## Mesocricetus auratus S-adenosylmethionine synthase (Mat2a)

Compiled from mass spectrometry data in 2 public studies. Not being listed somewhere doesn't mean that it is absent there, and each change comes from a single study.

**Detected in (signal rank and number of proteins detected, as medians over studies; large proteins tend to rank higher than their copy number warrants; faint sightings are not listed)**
BHK-21 cells; no. 850 of 7000 (1 study)
inferior colliculus; no. 1000 of 5000 (1 study)

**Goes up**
4 °C cold exposure vs 37 °C — hamster BHK-21 fibroblast cells — 1.4× (n=4)